Title: Equus caballus Adipocyte plasma membrane-associated protein (APMAP)

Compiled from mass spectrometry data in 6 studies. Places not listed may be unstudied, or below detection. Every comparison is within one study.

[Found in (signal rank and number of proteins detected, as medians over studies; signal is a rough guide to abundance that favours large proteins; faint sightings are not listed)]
- common digital extensor tendon  rank 870 of 3800 (1 study)
- superficial digital flexor tendon  rank 960 of 4600 (1 study)
- deep digital flexor tendon  rank 1000 of 3900 (1 study)
- right ventricle  rank 1100 of 4600 (1 study)
- left ventricle  rank 1100 of 4500 (1 study)
- left atrium  rank 1100 of 4500 (1 study)
- right atrium  rank 1200 of 4800 (1 study)
- endometrium  rank 800 of 2000 (1 study)
- dental pulp  rank 540 of 880 (1 study)
- myofibroblasts  rank 1500 of 3200 (1 study)
- articular cartilage  rank 1500 of 3000 (1 study)